== Cricetulus griseus Na(+)/H(+) exchange regulatory cofactor NHE-RF (I79_000956) ==

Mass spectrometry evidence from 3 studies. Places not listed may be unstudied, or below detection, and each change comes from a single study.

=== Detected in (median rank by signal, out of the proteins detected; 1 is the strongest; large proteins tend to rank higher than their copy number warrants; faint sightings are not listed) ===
CHO cells  no. 400 of 1100 (1 study)
V79 cells  no. 1300 of 2200 (1 study)

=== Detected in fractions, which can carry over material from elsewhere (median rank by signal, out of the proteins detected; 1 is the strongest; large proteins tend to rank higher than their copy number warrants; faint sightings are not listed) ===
CHO cells, subcellular fractions pooled  no. 340 of 4600 (1 study)